cyt1 Cytochrome c1, heme protein, mitochondrial, Schizosaccharomyces pombe

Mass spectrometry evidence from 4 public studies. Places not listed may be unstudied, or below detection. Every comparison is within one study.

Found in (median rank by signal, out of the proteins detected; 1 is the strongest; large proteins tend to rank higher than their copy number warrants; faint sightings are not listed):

- cultured cells — no. 650 of 2400 (3 studies, 440 to 980)

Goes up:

- phosphate-free medium for 4 h vs before starvation, in Schizosaccharomyces pombe whole-cell lysates: 1.3x
- phosphate-free medium for 8 h vs before starvation, in Schizosaccharomyces pombe whole-cell lysates: 1.7x
- phosphate-free medium for 12 h vs before starvation, in Schizosaccharomyces pombe whole-cell lysates: 2.1x
- phosphate-free medium for 24 h vs before starvation, in Schizosaccharomyces pombe whole-cell lysates: 2.8x